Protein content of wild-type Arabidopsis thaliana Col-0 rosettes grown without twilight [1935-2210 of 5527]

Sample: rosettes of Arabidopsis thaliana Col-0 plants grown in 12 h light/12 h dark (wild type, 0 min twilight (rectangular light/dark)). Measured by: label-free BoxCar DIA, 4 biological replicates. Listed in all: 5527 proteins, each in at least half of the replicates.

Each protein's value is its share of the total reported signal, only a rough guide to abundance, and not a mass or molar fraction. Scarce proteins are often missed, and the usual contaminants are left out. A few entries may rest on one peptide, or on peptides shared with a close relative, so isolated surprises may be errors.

1935. LSMT-L – [Fructose-bisphosphate aldolase]-lysine N-methyltransferase, chloroplastic [41 ppm]
1936. MNS1 – Mannosyl-oligosaccharide 1,2-alpha-mannosidase MNS1 [41 ppm]
1937. CAND1 – Cullin-associated NEDD8-dissociated protein 1 [41 ppm]
1938. HOZ – Non-canonical heme oxygenase HOZ, chloroplastic [41 ppm]
1939. MPK11/MPK4 – Mitogen-activated protein kinase 11 [41 ppm]
1940. DEGP1 – Protease Do-like 1, chloroplastic [41 ppm]
1941. ECR – Very-long-chain enoyl-CoA reductase [41 ppm]
1942. MURE – UDP-N-acetylmuramoyl-L-alanyl-D-glutamate--2,6-diaminopimelate ligase MurE homolog, chloroplastic [41 ppm]
1943. PTAC5 – Protein disulfide isomerase pTAC5, chloroplastic [41 ppm]
1944. PTAC7 – Protein PLASTID TRANSCRIPTIONALLY ACTIVE 7 [41 ppm]
1945. CAX1 – Vacuolar cation/proton exchanger 1 [41 ppm]
1946. UGE1 – Bifunctional UDP-glucose 4-epimerase and UDP-xylose 4-epimerase 1 [41 ppm]
1947. MAP65-1 – 65-kDa microtubule-associated protein 1 [41 ppm]
1948. XK2 – Xylulose kinase 2 [41 ppm]
1949. At4g12590 – ER membrane protein complex subunit-like protein (Protein of unknown function DUF106%2C transmembrane) [41 ppm]
1950. OST1A – Dolichyl-diphosphooligosaccharide--protein glycosyltransferase subunit 1A [41 ppm]
1951. FKBP12 – Peptidyl-prolyl cis-trans isomerase FKBP12 [41 ppm]
1952. SS1 – Starch synthase 1, chloroplastic/amyloplastic [41 ppm]
1953. AGD9 – Probable ADP-ribosylation factor GTPase-activating protein AGD9 [41 ppm]
1954. PLC2 – Phosphoinositide phospholipase C 2 [41 ppm]
1955. AT4G33110 – S-adenosyl-L-methionine-dependent methyltransferases superfamily protein [41 ppm]
1956. TIM23-2 – Mitochondrial import inner membrane translocase subunit TIM23-2 [41 ppm]
1957. PRA1E – PRA1 family protein E [41 ppm]
1958. At3g04600 – Tryptophan--tRNA ligase, cytoplasmic [40 ppm]
1959. At4g17260 – Lactate/malate dehydrogenase family protein [40 ppm]
1960. CBF5 – H/ACA ribonucleoprotein complex subunit 4 [40 ppm]
1961. At3g59020 – Importin beta-like SAD2 homolog [40 ppm]
1962. UGT72B1 – UDP-glycosyltransferase 72B1 [40 ppm]
1963. CYOP – Probable cytosolic oligopeptidase A [40 ppm]
1964. RH9 – DEAD-box ATP-dependent RNA helicase 9, mitochondrial [40 ppm]
1965. OTU3 – OVARIAN TUMOR DOMAIN-containing deubiquitinating enzyme 3 [40 ppm]
1966. BCAT4 – Methionine aminotransferase BCAT4 [40 ppm]
1967. LSM7 – Sm-like protein LSM7 [40 ppm]
1968. DXS – 1-deoxy-D-xylulose-5-phosphate synthase, chloroplastic [40 ppm]
1969. ABCG22 – ABC transporter G family member 22 [40 ppm]
1970. AT2G21190 – ER lumen protein retaining receptor family protein [40 ppm]
1971. LUT2 – Lycopene epsilon cyclase, chloroplastic [40 ppm]
1972. MCM2 – DNA replication licensing factor MCM2 [40 ppm]
1973. APS2 – ATP sulfurylase 2 [40 ppm]
1974. At1g54290/At4g27130 – Protein translation factor SUI1 homolog 2 [40 ppm]
1975. At5g16930 – AAA-type ATPase family protein [40 ppm]
1976. At3g08947 – ARM repeat superfamily protein [40 ppm]
1977. At1g23130 – Polyketide cyclase/dehydrase and lipid transport superfamily protein [40 ppm]
1978. FTSH3 – ATP-dependent zinc metalloprotease FTSH 3, mitochondrial [40 ppm]
1979. At4g02725 – spindle pole body-associated protein [40 ppm]
1980. PMI1 – Protein PLASTID MOVEMENT IMPAIRED 1 [40 ppm]
1981. MIC60 – MICOS complex subunit MIC60, mitochondrial [40 ppm]
1982. E1-BETA-2 – Pyruvate dehydrogenase E1 component subunit beta-3, chloroplastic [40 ppm]
1983. GAF1 – Zinc finger protein GAI-ASSOCIATED FACTOR 1 [40 ppm]
1984. HSFA1D – Heat stress transcription factor A-1d [40 ppm]
1985. RFS6 – Probable galactinol--sucrose galactosyltransferase 6 [40 ppm]
1986. HIRD11 – Dehydrin HIRD11 [40 ppm]
1987. SOT17 – Cytosolic sulfotransferase 17 [40 ppm]
1988. SCPL24 – Serine carboxypeptidase 24 [40 ppm]
1989. AT5G15610 – Proteasome component (PCI) domain protein [40 ppm]
1990. 4CL1 – 4-coumarate--CoA ligase 1 [40 ppm]
1991. AGO1 – Protein argonaute 1 [40 ppm]
1992. KEA2 – K(+) efflux antiporter 2, chloroplastic [40 ppm]
1993. At1g78140 – Uncharacterized methyltransferase At1g78140, chloroplastic [39 ppm]
1994. At3g13160 – Small ribosomal subunit protein mS79 (rPPR3b) [39 ppm]
1995. PSAH1 – Photosystem I reaction center subunit VI-1, chloroplastic [39 ppm]
1996. AT4G12320.1 – cytochrome P450%2C family 706%2C subfamily A%2C polypeptide 6 [39 ppm]
1997. SKP1A – SKP1-like protein 1A [39 ppm]
1998. HEXO3 – Beta-hexosaminidase 3 [39 ppm]
1999. XPO1 – Protein EXPORTIN 1A [39 ppm]
2000. RPL13D – Large ribosomal subunit protein eL13x [39 ppm]
2001. CSN4 – COP9 signalosome complex subunit 4 [39 ppm]
2002. AT5G56350.1 – Pyruvate kinase family protein [39 ppm]
2003. APP2 – Aminopeptidase P2 [39 ppm]
2004. At5g13980 – Probable alpha-mannosidase At5g13980 [39 ppm]
2005. At2g41040 – Uncharacterized methyltransferase At2g41040, chloroplastic [39 ppm]
2006. EIF4A3 – Eukaryotic initiation factor 4A-III homolog [39 ppm]
2007. HISN3 – 1-(5-phosphoribosyl)-5-[(5-phosphoribosylamino)methylideneamino] imidazole-4-carboxamide isomerase HISN3, chloroplastic [39 ppm]
2008. OEP37 – Outer envelope pore protein 37, chloroplastic [39 ppm]
2009. FTSH11 – ATP-dependent zinc metalloprotease FTSH 11, chloroplastic/mitochondrial [39 ppm]
2010. RANBP1A – Ran-binding protein 1 homolog a [39 ppm]
2011. D14 – Strigolactone esterase D14 [39 ppm]
2012. At1g14270 – CAAX amino terminal protease family protein [39 ppm]
2013. AT4G20760.1 – NAD(P)-binding Rossmann-fold superfamily protein [39 ppm]
2014. At1g52670 – Single hybrid motif superfamily protein [39 ppm]
2015. SYCO – Cysteine--tRNA ligase, chloroplastic/mitochondrial [39 ppm]
2016. At2g23820 – Metal-dependent phosphohydrolase [39 ppm]
2017. CFIS2 – Pre-mRNA cleavage factor Im 25 kDa subunit 2 [39 ppm]
2018. At3g15090 – GroES-like zinc-binding alcohol dehydrogenase family protein [39 ppm]
2019. PXM16 – Insulin-degrading enzyme-like 1, peroxisomal [39 ppm]
2020. GASA4 – Gibberellin-regulated protein 4 [39 ppm]
2021. AT5G27390 – tagatose-6-phosphate ketose/aldose isomerase%2C putative (Mog1/PsbP/DUF1795-like photosystem II reaction center PsbP family protein) [39 ppm]
2022. UEV1C – Ubiquitin-conjugating enzyme E2 variant 1C [39 ppm]
2023. HISN2 – Histidine biosynthesis bifunctional protein hisIE, chloroplastic [39 ppm]
2024. AAP19-1/AAP19-2 – AP-1 complex subunit sigma-1 [39 ppm]
2025. SQD2 – Sulfoquinovosyl transferase SQD2 [39 ppm]
2026. AT5G08060.1 – furry [39 ppm]
2027. FDC2 – Ferredoxin C 2, chloroplastic [39 ppm]
2028. At5g45170 – Haloacid dehalogenase-like hydrolase (HAD) superfamily protein [38 ppm]
2029. LSF2 – Phosphoglucan phosphatase LSF2, chloroplastic [38 ppm]
2030. At3g23300 – Probable methyltransferase PMT1 [38 ppm]
2031. VTC4 – Inositol-phosphate phosphatase [38 ppm]
2032. RNP1 – Heterogeneous nuclear ribonucleoprotein 1 [38 ppm]
2033. GSTT1 – Glutathione S-transferase T1 [38 ppm]
2034. PUR5 – Phosphoribosylformylglycinamidine cyclo-ligase, chloroplastic [38 ppm]
2035. SBT1.8 – Subtilisin-like protease SBT1.8 [38 ppm]
2036. At2g04520 – Nucleic acid-binding%2C OB-fold-like protein [38 ppm]
2037. CXE5 – Probable carboxylesterase 5 [38 ppm]
2038. GLX2-4 – Probable hydroxyacylglutathione hydrolase 2, chloroplastic [38 ppm]
2039. PDX2 – Probable pyridoxal 5'-phosphate synthase subunit PDX2 [38 ppm]
2040. ALDH3I1 – Aldehyde dehydrogenase family 3 member I1, chloroplastic [38 ppm]
2041. At4g16260 – Probable glucan endo-1,3-beta-glucosidase At4g16260 [38 ppm]
2042. RH39 – DEAD-box ATP-dependent RNA helicase 39 [38 ppm]
2043. RABA1B – Ras-related protein RABA1b [38 ppm]
2044. At3g05100 – S-adenosyl-L-methionine-dependent methyltransferases superfamily protein [38 ppm]
2045. ACC1 – Acetyl-CoA carboxylase 1 [38 ppm]
2046. AT3G52050 – 5'-3' exonuclease family protein [38 ppm]
2047. NAA10 – N-terminal acetyltransferase A complex catalytic subunit NAA10 [38 ppm]
2048. BXL4 – Beta-D-xylosidase 4 [38 ppm]
2049. HLB1 – Protein HLB1 [38 ppm]
2050. RAE1 – Protein RAE1 [38 ppm]
2051. HOP2 – Hsp70-Hsp90 organizing protein 2 [38 ppm]
2052. SG1 – protein SLOW GREEN 1, chloroplastic [38 ppm]
2053. LTO1 – Thiol-disulfide oxidoreductase LTO1 [38 ppm]
2054. ALY4 – THO complex subunit 4D [38 ppm]
2055. AT4G10060.1 – Beta-glucosidase%2C GBA2 type family protein [38 ppm]
2056. CER26 – Protein ECERIFERUM 26 [38 ppm]
2057. At5g03900 – Uncharacterized protein At5g03900, chloroplastic [38 ppm]
2058. SEC5A – Exocyst complex component SEC5A [38 ppm]
2059. RBG6 – Small ribosomal subunit protein mS86 [38 ppm]
2060. BXL1 – Beta-D-xylosidase 1 [38 ppm]
2061. At1g31850 – Probable methyltransferase PMT20 [37 ppm]
2062. NUDT3 – Nudix hydrolase 3 [37 ppm]
2063. At5g64460 – Phosphoglycerate mutase-like protein 1 [37 ppm]
2064. FKBP20-2 – Peptidyl-prolyl cis-trans isomerase FKBP20-2, chloroplastic [37 ppm]
2065. At3g50270 – HXXXD-type acyl-transferase family protein [37 ppm]
2066. CHI1 – Chalcone--flavanone isomerase 1 [37 ppm]
2067. IMPA1 – Importin subunit alpha-1 [37 ppm]
2068. TRZ2 – tRNase Z TRZ2, chloroplastic [37 ppm]
2069. MFP2 – Peroxisomal fatty acid beta-oxidation multifunctional protein MFP2 [37 ppm]
2070. AT2G24420 – DNA repair ATPase-like protein [37 ppm]
2071. SBE2.1 – 1,4-alpha-glucan-branching enzyme 2-1, chloroplastic/amyloplastic [37 ppm]
2072. RACK1C – Small ribosomal subunit protein RACK1x [37 ppm]
2073. ALDH3F1 – Aldehyde dehydrogenase family 3 member F1 [37 ppm]
2074. MLP34 – MLP-like protein 34 [37 ppm]
2075. CSY3 – Citrate synthase 3, peroxisomal [37 ppm]
2076. BSL3 – Serine/threonine-protein phosphatase BSL3 [37 ppm]
2077. LCY1 – Lycopene beta cyclase, chloroplastic [37 ppm]
2078. MTN1 – 5'-methylthioadenosine nucleosidase [37 ppm]
2079. At2g33210 – Chaperonin CPN60-like 1, mitochondrial [37 ppm]
2080. GR1 – Protein gamma response 1 [37 ppm]
2081. At4g27585 – SPFH/Band 7/PHB domain-containing membrane-associated protein family [37 ppm]
2082. At5g06660 – transmembrane/coiled-coil protein (Protein of unknown function DUF106%2C transmembrane) [37 ppm]
2083. ALDH6B2 – Methylmalonate-semialdehyde dehydrogenase [acylating], mitochondrial [37 ppm]
2084. DEK3 – DEK domain-containing chromatin-associated protein 3 [37 ppm]
2085. PUMPKIN – Uridylate kinase PUMPKIN, chloroplastic [37 ppm]
2086. RABA1A – Ras-related protein RABA1a [37 ppm]
2087. At4g28740 – LOW PSII ACCUMULATION-like protein [37 ppm]
2088. CS26 – S-sulfo-L-cysteine synthase (O-acetyl-L-serine-dependent), chloroplastic [37 ppm]
2089. UGT92A1 – UDP-glycosyltransferase 92A1 [37 ppm]
2090. GGH2 – Gamma-glutamyl hydrolase 2 [37 ppm]
2091. At3g07670 – Rubisco methyltransferase family protein [37 ppm]
2092. SRP14 – Signal recognition particle 14 kDa protein [37 ppm]
2093. At4g38690 – PLC-like phosphodiesterases superfamily protein [37 ppm]
2094. RPL19C – Large ribosomal subunit protein eL19y [37 ppm]
2095. SEOB – Protein SIEVE ELEMENT OCCLUSION B [37 ppm]
2096. MRL1 – Pentatricopeptide repeat-containing protein MRL1, chloroplastic [37 ppm]
2097. At1g06510 – forkhead-associated domain protein [36 ppm]
2098. At4g25900 – Galactose mutarotase-like superfamily protein [36 ppm]
2099. RABG3F – Ras-related protein RABG3f [36 ppm]
2100. At2g21620 – Adenine nucleotide alpha hydrolases-like superfamily protein [36 ppm]
2101. At3g52920 – transcriptional activator (DUF662) [36 ppm]
2102. ECI3 – Enoyl-CoA delta isomerase 3 [36 ppm]
2103. AT1G67350 – NADH-ubiquinone oxidoreductase [36 ppm]
2104. At2g40290 – Eukaryotic translation initiation factor 2 subunit alpha homolog [36 ppm]
2105. FATB – Palmitoyl-acyl carrier protein thioesterase, chloroplastic [36 ppm]
2106. CYS4 – Cysteine proteinase inhibitor 4 [36 ppm]
2107. At5g07860 – HXXXD-type acyl-transferase family protein [36 ppm]
2108. PBD1 – Proteasome subunit beta type-2-A [36 ppm]
2109. SR1IP1 – BTB/POZ domain-containing protein SR1IP1 [36 ppm]
2110. AT1G30070 – SGS domain-containing protein [36 ppm]
2111. NOP5-2 – Probable nucleolar protein 5-2 [36 ppm]
2112. RHD3 – Protein ROOT HAIR DEFECTIVE 3 [36 ppm]
2113. AT5G42770 – Maf-like protein [36 ppm]
2114. At1g23180 – ARM repeat superfamily protein [36 ppm]
2115. DUT – Deoxyuridine 5'-triphosphate nucleotidohydrolase [36 ppm]
2116. PTEN2A – Phosphatidylinositol 3,4,5-trisphosphate 3-phosphatase and protein-tyrosine-phosphatase PTEN2A [36 ppm]
2117. At2g37240 – Thioredoxin-like protein AAED1, chloroplastic [36 ppm]
2118. AT3G08600.1 – transmembrane protein%2C putative (DUF1191) [36 ppm]
2119. At4g39280 – Phenylalanine--tRNA ligase alpha subunit, cytoplasmic [36 ppm]
2120. ACA11 – Putative calcium-transporting ATPase 11, plasma membrane-type [36 ppm]
2121. KDSA1 – 2-dehydro-3-deoxyphosphooctonate aldolase 1 [36 ppm]
2122. At2g32240 – early endosome antigen [35 ppm]
2123. At2g38710 – Uncharacterized protein At2g38710 [35 ppm]
2124. LSM3B – Sm-like protein LSM3B [35 ppm]
2125. At2g17695 – UPF0548 protein At2g17695 [35 ppm]
2126. PAPP5 – Serine/threonine-protein phosphatase 5 [35 ppm]
2127. At5g64816 – Uncharacterized protein At5g64816 [35 ppm]
2128. UBP12 – Ubiquitin C-terminal hydrolase 12 [35 ppm]
2129. UGD3 – UDP-glucose 6-dehydrogenase 3 [35 ppm]
2130. At3g59980 – Nucleic acid-binding%2C OB-fold-like protein [35 ppm]
2131. AT5G43960.1 – Nuclear transport factor 2 (NTF2) family protein with RNA binding (RRM-RBD-RNP motifs) domain-containing protein [35 ppm]
2132. At4g01037 – Protein WHAT'S THIS FACTOR 1 homolog, chloroplastic [35 ppm]
2133. At5g11340 – Acyl-CoA N-acyltransferases (NAT) superfamily protein [35 ppm]
2134. At5g46070 – Guanylate-binding family protein [35 ppm]
2135. CORI3 – Cystine lyase CORI3 [35 ppm]
2136. VIP1 – Inositol hexakisphosphate and diphosphoinositol-pentakisphosphate kinase VIP1 [35 ppm]
2137. SEC15B – Exocyst complex component SEC15B [35 ppm]
2138. UGT71B1 – UDP-glycosyltransferase 71B1 [35 ppm]
2139. RFNR1 – Ferredoxin--NADP reductase, root isozyme 1, chloroplastic [35 ppm]
2140. FTIP4 – FT-interacting protein 4 [35 ppm]
2141. RE – Protein RETICULATA, chloroplastic [35 ppm]
2142. At1g02335 – Germin-like protein subfamily 2 member 2 [35 ppm]
2143. TOC34 – Translocase of chloroplast 34, chloroplastic [35 ppm]
2144. At2g31390 – Probable fructokinase-1 [35 ppm]
2145. BASS1 – Probable sodium/metabolite cotransporter BASS1, chloroplastic [35 ppm]
2146. DDI1 – Protein DNA-DAMAGE INDUCIBLE 1 [35 ppm]
2147. GYRBM – DNA gyrase subunit B, mitochondrial [35 ppm]
2148. PAE11 – Pectin acetylesterase 11 [35 ppm]
2149. At2g29290 – Tropinone reductase homolog At2g29290 [35 ppm]
2150. AT5G40490.1 – RNA-binding (RRM/RBD/RNP motifs) family protein [35 ppm]
2151. APX6 – Putative L-ascorbate peroxidase 6 [35 ppm]
2152. FOLD4 – Bifunctional protein FolD 4, chloroplastic [35 ppm]
2153. At3g51510 – transmembrane protein [35 ppm]
2154. PTC52 – Protochlorophyllide-dependent translocon component 52, chloroplastic [35 ppm]
2155. At3g29185 – glutamate NMDA receptor subunit epsilon-1%2C putative (DUF3598) [35 ppm]
2156. PIP1-5 – Probable aquaporin PIP1-5 [35 ppm]
2157. SCPL8 – Serine carboxypeptidase-like 8 [35 ppm]
2158. SPDSYN2 – Spermidine synthase 2 [35 ppm]
2159. At5g14240 – Thioredoxin superfamily protein [35 ppm]
2160. RH38 – DEAD-box ATP-dependent RNA helicase 38 [35 ppm]
2161. VLN2 – Villin-2 [34 ppm]
2162. SFH7/SFH1 – Phosphatidylinositol/phosphatidylcholine transfer protein SFH7 [34 ppm]
2163. AT1G66410.1 – calmodulin 4 [34 ppm]
2164. ZDS1 – Zeta-carotene desaturase, chloroplastic/chromoplastic [34 ppm]
2165. HAT – Zinc finger BED domain-containing protein DAYSLEEPER [34 ppm]
2166. UCH2 – Ubiquitin carboxyl-terminal hydrolase 2 [34 ppm]
2167. CPK5 – Calcium-dependent protein kinase 5 [34 ppm]
2168. PDS5C – Sister chromatid cohesion protein PDS5 homolog C [34 ppm]
2169. At4g27700 – Rhodanese-like domain-containing protein 14, chloroplastic [34 ppm]
2170. At1g60990 – Putative transferase At1g60990, chloroplastic [34 ppm]
2171. KAT5 – 3-ketoacyl-CoA thiolase 5, peroxisomal [34 ppm]
2172. FACE1 – CAAX prenyl protease 1 homolog [34 ppm]
2173. OHP1 – Light-harvesting complex-like protein OHP1, chloroplastic [34 ppm]
2174. AT4G16060.1 – hypothetical protein [34 ppm]
2175. CKA2 – Casein kinase II subunit alpha-2 [34 ppm]
2176. CXE12 – Probable carboxylesterase 12 [34 ppm]
2177. RPH1 – Protein RESISTANCE TO PHYTOPHTHORA 1, chloroplastic [34 ppm]
2178. CARK1 – Receptor-like cytoplasmic kinase 1 [34 ppm]
2179. AHASS2 – Acetolactate synthase small subunit 2, chloroplastic [34 ppm]
2180. CAS1 – Cycloartenol synthase [34 ppm]
2181. SEC24B – Protein transport protein SEC24 B [34 ppm]
2182. UGGT – UDP-glucose:glycoprotein glucosyltransferase [34 ppm]
2183. ABCG12 – ABC transporter G family member 12 [34 ppm]
2184. SGPP – Haloacid dehalogenase-like hydrolase domain-containing protein Sgpp [34 ppm]
2185. KIN14B – Kinesin-like protein KIN-14B [34 ppm]
2186. At4g02370 – pectinesterase (Protein of unknown function%2C DUF538) [34 ppm]
2187. RH47 – DEAD-box ATP-dependent RNA helicase 47, mitochondrial [34 ppm]
2188. AT4G39680 – SAP domain-containing protein [34 ppm]
2189. OTU2 – OVARIAN TUMOR DOMAIN-containing deubiquitinating enzyme 2 [34 ppm]
2190. At5g64270 – splicing factor [34 ppm]
2191. GRXC4 – Glutaredoxin-C4 [34 ppm]
2192. At4g12830 – alpha/beta-Hydrolases superfamily protein [34 ppm]
2193. FAP3 – Fatty-acid-binding protein 3, chloroplastic [34 ppm]
2194. At1g51060/At4g27230/RAT5 – Probable histone H2A.1 [34 ppm]
2195. TAT – Tyrosine aminotransferase [34 ppm]
2196. RPL19B – Large ribosomal subunit protein eL19z [34 ppm]
2197. At3g12260 – NADH dehydrogenase [ubiquinone] 1 alpha subcomplex subunit 6 [34 ppm]
2198. ADT3 – Arogenate dehydratase 3, chloroplastic [34 ppm]
2199. At1g63610 – Uncharacterized protein [34 ppm]
2200. IQD29 – Protein IQ-DOMAIN 29 [33 ppm]
2201. At2g35800 – mitochondrial substrate carrier family protein [33 ppm]
2202. AGAL3 – Alpha-galactosidase 3 [33 ppm]
2203. AT1G22330 – RNA-binding (RRM/RBD/RNP motifs) family protein [33 ppm]
2204. At3g01660 – S-adenosyl-L-methionine-dependent methyltransferases superfamily protein [33 ppm]
2205. FAX3 – Protein FATTY ACID EXPORT 3, chloroplastic [33 ppm]
2206. At3g48460 – GDSL esterase/lipase At3g48460 [33 ppm]
2207. TMK4 – Receptor-like kinase TMK4 [33 ppm]
2208. At1g31730 – AP-4 complex subunit epsilon [33 ppm]
2209. C/VIF2 – Cell wall / vacuolar inhibitor of fructosidase 2 [33 ppm]
2210. At3g04650 – FAD/NAD(P)-binding oxidoreductase family protein [33 ppm]